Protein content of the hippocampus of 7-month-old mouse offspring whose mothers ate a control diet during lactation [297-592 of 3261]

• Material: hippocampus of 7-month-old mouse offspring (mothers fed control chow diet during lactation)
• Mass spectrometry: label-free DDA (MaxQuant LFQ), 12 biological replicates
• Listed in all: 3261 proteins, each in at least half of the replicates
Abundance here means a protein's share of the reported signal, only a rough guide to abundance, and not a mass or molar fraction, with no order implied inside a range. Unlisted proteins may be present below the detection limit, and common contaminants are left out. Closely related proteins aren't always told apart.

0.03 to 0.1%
• Aak1 (AP2-associated protein kinase 1)
• Abi1 (Abl interactor 1)
• Abi2 (Abl interactor 2)
• Actc1/Acta1 (Actin, alpha cardiac muscle 1)
• Actn1 (F-actin cross-linking protein)
• Actr1b (Beta-centractin)
• Add2 (Beta-adducin)
• Akr1a1 (Aldo-keto reductase family 1 member A1)
• Aldh2 (Aldehyde dehydrogenase, mitochondrial)
• Aldh6a1 (Methylmalonate-semialdehyde/malonate-semialdehyde dehydrogenase [acylating], mitochondrial)
• Ank2 (Ankyrin-2)
• Ap2a1 (AP-2 complex subunit alpha-1)
• Ap2s1 (AP-2 complex subunit sigma)
• Apoo (MICOS complex subunit Mic26)
• Aqp4 (Aquaporin-4)
• Arpc5 (Actin-related protein 2/3 complex subunit 5)
• Arpc5l (Actin-related protein 2/3 complex subunit 5-like protein)
• Asrgl1 (Isoaspartyl peptidase/L-asparaginase)
• Atox1 (Copper transport protein ATOX1)
• Atp2b2 (Plasma membrane calcium-transporting ATPase 2)
• Atp2b3 (Calcium-transporting ATPase)
• Atp5mk (ATP synthase F(0) complex subunit k, mitochondrial)
• Atp6v1c1 (V-type proton ATPase subunit C 1)
• Atp6v1d (V-type proton ATPase subunit D)
• Atp6v1f (V-type proton ATPase subunit F)
• Atp8a1 (Phospholipid-transporting ATPase IA)
• Baiap2 (BAR/IMD domain-containing adapter protein 2)
• Bdh1 (D-beta-hydroxybutyrate dehydrogenase, mitochondrial)
• Bin1 (Myc box-dependent-interacting protein 1)
• Bsg (Basigin)
• Bsn (Protein bassoon)
• Cacng8 (Voltage-dependent calcium channel gamma-8 subunit)
• Cadm1 (Cell adhesion molecule 1)
• Cadm2 (Cell adhesion molecule 2)
• Cadm3 (Cell adhesion molecule 3)
• Cadps (Calcium-dependent secretion activator 1)
• Calb2 (Calretinin)
• Calr (Calreticulin)
• Cand1 (Cullin-associated NEDD8-dissociated protein 1)
• Canx (Calnexin)
• Cap2 (Adenylyl cyclase-associated protein 2)
• Cbr1 (Carbonyl reductase [NADPH] 1)
• Cct2 (T-complex protein 1 subunit beta)
• Cct3 (T-complex protein 1 subunit gamma)
• Cct4 (T-complex protein 1 subunit delta)
• Cct5 (T-complex protein 1 subunit epsilon)
• Cct6a (T-complex protein 1 subunit zeta)
• Cct8 (T-complex protein 1 subunit theta)
• Clta (Clathrin light chain A)
• Cltb (Clathrin light chain B)
• Coro1c (Coronin-1C)
• Cotl1 (Coactosin-like protein)
• Cox5b (Cytochrome c oxidase subunit 5B, mitochondrial)
• Cplx1 (Complexin-1)
• Crip2 (Cysteine-rich protein 2)
• Csrp1 (Cysteine and glycine-rich protein 1)
• Cst3 (Cystatin-C)
• Ctsb (Cathepsin B)
• Ctsd (Cathepsin D)
• Cyb5b (Cytochrome b5 type B)
• Cyfip2 (Cytoplasmic FMR1-interacting protein 2)
• Cyria (CYFIP-related Rac1 interactor A)
• D430041D05Rik (RIKEN cDNA D430041D05 gene)
• Ddah1 (N(G),N(G)-dimethylarginine dimethylaminohydrolase 1)
• Dlg2 (Disks large homolog 2)
• Dlg4 (Disks large homolog 4)
• Dmtn (Dematin)
• Dnajc6 (Auxilin)
• Dnm1l (Dynamin-1-like protein)
• Dpysl3 (Dihydropyrimidinase-related protein 3)
• Dpysl4 (Dihydropyrimidinase-related protein 4)
• Dpysl5 (Dihydropyrimidinase-related protein 5)
• Dstn (Destrin)
• Dync1h1 (Cytoplasmic dynein 1 heavy chain 1)
• Dynll1 (Dynein light chain 1, cytoplasmic)
• Eef1b (Elongation factor 1-beta)
• Eef1g (Elongation factor 1-gamma)
• Eef2 (Elongation factor 2)
• Eif4a2 (Eukaryotic initiation factor 4A-II)
• Eif4h (Eukaryotic translation initiation factor 4H)
• Eif5a (Eukaryotic translation initiation factor 5A-1)
• Epb41l1 (Band 4.1-like protein 1)
• Epb41l3 (Band 4.1-like protein 3)
• Eps8l2 (Epidermal growth factor receptor kinase substrate 8-like protein 2)
• Esd (S-formylglutathione hydrolase)
• Fbxo2 (F-box only protein 2)
• Fgg (Fibrinogen gamma chain)
• Fh (Fumarate hydratase, mitochondrial)
• Gad2 (Glutamate decarboxylase 2)
• Gda (Guanine deaminase)
• Gdi2 (Rab GDP dissociation inhibitor beta)
• Gja1 (Gap junction alpha-1 protein)
• Glo1 (Lactoylglutathione lyase)
• Glrx (Glutaredoxin-1)
• Gls (Glutaminase kidney isoform, mitochondrial)
• Gmfb (Glia maturation factor beta)
• Gnai1 (Guanine nucleotide-binding protein G(i) subunit alpha-1)
• Gnai2 (Guanine nucleotide-binding protein G(i) subunit alpha-2)
• Gnaq (Guanine nucleotide-binding protein G(q) subunit alpha)
• Gng3 (Guanine nucleotide-binding protein G(I)/G(S)/G(O) subunit gamma-3)
• Gpd1l (Glycerol-3-phosphate dehydrogenase 1-like protein)
• Gria1 (Glutamate receptor)
• Gria2 (Glutamate receptor 2)
• H1-2 (Histone H1.2)
• H2ac20/Hist2h2aa1 (Histone H2A type 2-C)
• H2az2/H2az1 (Histone H2A.V)
• H3c2/H3-3a/H3c1/… (Histone H3.2)
• Hadha (Trifunctional enzyme subunit alpha, mitochondrial)
• Hapln1 (Hyaluronan and proteoglycan link protein 1)
• Hnrnpa1 (Heterogeneous nuclear ribonucleoprotein A1)
• Hnrnpa3 (Heterogeneous nuclear ribonucleoprotein A3)
• Hnrnpab (Heterogeneous nuclear ribonucleoprotein A/B)
• Hnrnpd (Heterogeneous nuclear ribonucleoprotein D0)
• Hnrnph1 (Heterogeneous nuclear ribonucleoprotein H)
• Hnrnph2 (Heterogeneous nuclear ribonucleoprotein H2)
• Hnrnpl (RRM domain-containing protein)
• Hnrnpu (Heterogeneous nuclear ribonucleoprotein U)
• Hpcal4 (Hippocalcin-like protein 4)
• Hsp90b1 (Endoplasmin)
• Hspa5 (Endoplasmic reticulum chaperone BiP)
• Hspa9 (Stress-70 protein, mitochondrial)
• Icam5 (Intercellular adhesion molecule 5)
• Igsf8 (Immunoglobulin superfamily member 8)
• Immt (MICOS complex subunit Mic60)
• Impa1 (Inositol monophosphatase 1)
• Kcnab2 (Voltage-gated potassium channel subunit beta-2)
• Kgd4 (Alpha-ketoglutarate dehydrogenase component 4)
• Kpnb1 (Importin subunit beta-1)
• Letm1 (Mitochondrial proton/calcium exchanger protein)
• Lgi1 (Leucine-rich glioma-inactivated protein 1)
• Lsamp (Limbic system-associated membrane protein)
• Lxn (Latexin)
• Macroh2a1 (Core histone macro-H2A.1)
• Mag (Myelin-associated glycoprotein)
• Map1b (Microtubule-associated protein 1B)
• Map1lc3a (Microtubule-associated protein 1 light chain 3 alpha)
• Mapre2 (Microtubule-associated protein RP/EB family member 2)
• Mapre3 (Microtubule-associated protein RP/EB family member 3)
• Marcks (Myristoylated alanine-rich C-kinase substrate)
• Matr3 (Matrin-3)
• Mlip (Muscular LMNA-interacting protein)
• Mobp (Myelin-associated oligodendrocyte basic protein)
• Mtch2 (Mitochondrial carrier homolog 2)
• Myh10 (Myosin-10)
• Myl6 (Myosin light polypeptide 6)
• Nap1l1 (Nucleosome assembly protein 1-like 1)
• Naxe (NAD(P)H-hydrate epimerase)
• Ncald (Neurocalcin-delta)
• Ncan (Neurocan core protein)
• Nckap1 (Nck-associated protein 1)
• Ndrg3 (Protein NDRG3)
• Ndufa10 (NADH dehydrogenase [ubiquinone] 1 alpha subcomplex subunit 10, mitochondrial)
• Ndufa12 (NADH dehydrogenase [ubiquinone] 1 alpha subcomplex subunit 12)
• Ndufa13 (NADH dehydrogenase [ubiquinone] 1 alpha subcomplex subunit 13)
• Ndufa2 (NADH dehydrogenase [ubiquinone] 1 alpha subcomplex subunit 2)
• Ndufa3 (NADH dehydrogenase [ubiquinone] 1 alpha subcomplex subunit 3)
• Ndufa5 (NADH dehydrogenase [ubiquinone] 1 alpha subcomplex subunit 5)
• Ndufa6 (NADH dehydrogenase [ubiquinone] 1 alpha subcomplex subunit 6)
• Ndufa9 (NADH dehydrogenase [ubiquinone] 1 alpha subcomplex subunit 9, mitochondrial)
• Ndufb1 (NADH dehydrogenase [ubiquinone] 1 beta subcomplex subunit 1)
• Ndufb10 (NADH dehydrogenase [ubiquinone] 1 beta subcomplex subunit 10)
• Ndufb2 (NADH dehydrogenase [ubiquinone] 1 beta subcomplex subunit 2, mitochondrial)
• Ndufb4 (NADH dehydrogenase [ubiquinone] 1 beta subcomplex subunit 4)
• Ndufb6 (NADH dehydrogenase [ubiquinone] 1 beta subcomplex subunit 6)
• Ndufb7 (NADH dehydrogenase [ubiquinone] 1 beta subcomplex subunit 7)
• Ndufb8 (NADH dehydrogenase [ubiquinone] 1 beta subcomplex subunit 8, mitochondrial)
• Ndufb9 (NADH dehydrogenase [ubiquinone] 1 beta subcomplex subunit 9)
• Ndufs2 (NADH dehydrogenase [ubiquinone] iron-sulfur protein 2, mitochondrial)
• Ndufs6 (NADH dehydrogenase [ubiquinone] iron-sulfur protein 6, mitochondrial)
• Ndufs8 (NADH dehydrogenase [ubiquinone] iron-sulfur protein 8, mitochondrial)
• Ndufv2 (NADH dehydrogenase [ubiquinone] flavoprotein 2, mitochondrial)
• Nebl (LIM zinc-binding domain-containing Nebulette)
• Negr1 (Neuronal growth regulator 1)
• Nipsnap1 (Protein NipSnap homolog 1)
• Nipsnap2 (Protein NipSnap homolog 2)
• Nme1 (Nucleoside diphosphate kinase A)
• Npepps (Puromycin-sensitive aminopeptidase)
• Npm1 (Nucleophosmin)
• Nrcam (Neuronal cell adhesion molecule)
• Ntm (Neurotrimin)
• Nudt3
• Nup62 (Nuclear pore glycoprotein p62)
• Ogdh (2-oxoglutarate dehydrogenase complex component E1)
• Ogdhl (2-oxoglutarate dehydrogenase-like, mitochondrial)
• Ola1 (Obg-like ATPase 1)
• Opcml (Opioid binding protein/cell adhesion molecule-like)
• Oxct1 (Succinyl-CoA:3-ketoacid coenzyme A transferase 1, mitochondrial)
• Oxr1 (Oxidation resistance protein 1)
• Pafah1b1 (Platelet-activating factor acetylhydrolase IB subunit beta)
• Palm (Paralemmin-1)
• Pcbp1 (Poly(rC)-binding protein 1)
• Pcbp2 (Poly(rC)-binding protein 2)
• Pdcd6ip (Programmed cell death 6-interacting protein)
• Pdia3 (Protein disulfide-isomerase A3)
• Pdxk (Pyridoxal kinase)
• Pdxp (Chronophin)
• Pea15 (Astrocytic phosphoprotein PEA-15)
• Pfkp (ATP-dependent 6-phosphofructokinase, platelet type)
• Pgm2l1 (Glucose 1,6-bisphosphate synthase)
• Phb1 (Prohibitin 1)
• Phb2 (Prohibitin-2)
• Phgdh (D-3-phosphoglycerate dehydrogenase)
• Pitpna (Phosphatidylinositol transfer protein alpha isoform)
• Plcb1 (1-phosphatidylinositol 4,5-bisphosphate phosphodiesterase beta-1)
• Plin3 (Perilipin-3)
• Plppr4 (Phospholipid phosphatase-related protein type 4)
• Ppa1 (Inorganic pyrophosphatase)
• Ppm1e (Protein phosphatase 1E)
• Ppp1cb (Serine/threonine-protein phosphatase PP1-beta catalytic subunit)
• Ppp2ca (Serine/threonine-protein phosphatase 2A catalytic subunit alpha isoform)
• Ppp3cb (Serine/threonine-protein phosphatase 2B catalytic subunit beta isoform)
• Prdm16 (Histone-lysine N-methyltransferase PRDM16)
• Prdx3 (Thioredoxin-dependent peroxide reductase, mitochondrial)
• Prkar2a (cAMP-dependent protein kinase type II-alpha regulatory subunit)
• Prkcb (Protein kinase C beta type)
• Prkce (Protein kinase C epsilon type)
• Prnp (Major prion protein)
• Prrt2 (Proline-rich transmembrane protein 2)
• Psd3 (PH and SEC7 domain-containing protein 3)
• Psma1 (Proteasome subunit alpha type-1)
• Psma5 (Proteasome subunit alpha type-5)
• Psmb5 (Proteasome subunit beta type-5)
• Psmc1 (26S proteasome regulatory subunit 4)
• Ptges3 (Prostaglandin E synthase 3)
• Ptprz1 (Receptor-type tyrosine-protein phosphatase zeta)
• Pura (Transcriptional activator protein Pur-alpha)
• Rab10 (Ras-related protein Rab-10)
• Rab11b (Ras-related protein Rab-11B)
• Rab5a (Ras-related protein Rab-5A)
• Rab7a (Ras-related protein Rab-7a)
• Rack1 (Small ribosomal subunit protein RACK1)
• Rap1a (Ras-related protein Rap-1A)
• Rap1gds1 (Rap1 GTPase-GDP dissociation stimulator 1)
• Rph3a (Rabphilin-3A)
• Rpl6 (Large ribosomal subunit protein eL6)
• Rplp1 (Large ribosomal subunit protein P1)
• Rplp2 (Large ribosomal subunit protein P2)
• Rps18 (Small ribosomal subunit protein uS13)
• Rps25 (Small ribosomal subunit protein eS25)
• Rps27a (Ubiquitin-ribosomal protein eS31 fusion protein)
• Rps3 (Small ribosomal subunit protein uS3)
• Rps3a (Small ribosomal subunit protein eS1)
• Rps8 (Small ribosomal subunit protein eS8)
• Rpsa (Small ribosomal subunit protein uS2)
• Rtn1 (Reticulon-1)
• Rtn3 (Reticulon-3)
• Rtn4 (Reticulon-4)
• S100b (Protein S100-B)
• Scamp1 (Secretory carrier-associated membrane protein 1)
• Scamp5 (Secretory carrier-associated membrane protein 5)
• Sdhb (Succinate dehydrogenase [ubiquinone] iron-sulfur subunit, mitochondrial)
• Septin11 (Septin-11)
• Septin6 (Septin-6)
• Septin8 (Septin-8)
• Sfxn3 (Sideroflexin-3)
• Sh3glb2 (Endophilin-B2)
• Sirt2 (NAD-dependent protein deacetylase sirtuin-2)
• Slc12a5 (Solute carrier family 12 member 5)
• Slc25a11 (Mitochondrial 2-oxoglutarate/malate carrier protein)
• Slc25a23 (Mitochondrial adenyl nucleotide antiporter SLC25A23)
• Slc2a3 (Solute carrier family 2, facilitated glucose transporter member 3)
• Slc3a2 (Amino acid transporter heavy chain SLC3A2)
• Slc4a4 (Anion exchange protein)
• Slc6a11 (Sodium- and chloride-dependent GABA transporter 3)
• Slc8a2 (Sodium/calcium exchanger 2)
• Srsf3 (Serine/arginine-rich splicing factor 3)
• St13 (Hsc70-interacting protein)
• Stip1 (Stress-induced-phosphoprotein 1)
• Stmn1 (Stathmin)
• Stx1a (Syntaxin-1A)
• Sv2a (Synaptic vesicle glycoprotein 2A)
• Sv2b (Synaptic vesicle glycoprotein 2B)
• Syngap1 (Ras/Rap GTPase-activating protein SynGAP)
• Synj1 (Synaptojanin-1)
• Synpr (Synaptoporin)
• Tagln3 (Transgelin-3)
• Taldo1 (Transaldolase)
• Tcp1 (T-complex protein 1 subunit alpha)
• Tf (Serotransferrin)
• Timm10 (Mitochondrial import inner membrane translocase subunit Tim10)
• Tmod2 (Tropomodulin-2)
• Tpm1 (Tropomyosin 1, alpha)
• Tpt1 (Translationally-controlled tumor protein)
• Ttyh1 (Protein tweety homolog 1)
• Txn (Thioredoxin)
• Txnl1 (Thioredoxin-like protein 1)
• Ube2v2 (Ubiquitin-conjugating enzyme E2 variant 2)
• Uqcr10 (Cytochrome b-c1 complex subunit 9)
• Uqcrb (Cytochrome b-c1 complex subunit 7)
• Usp5 (Ubiquitin carboxyl-terminal hydrolase 5)
• V9GZG5 (Glutamine synthetase)
• Vapb (Vesicle-associated membrane protein-associated protein B)
• Vcan (Versican core protein)
• Vim (Vimentin)
• Vps29 (Vacuolar protein sorting-associated protein 29)
• Vps35 (Vacuolar protein sorting-associated protein 35)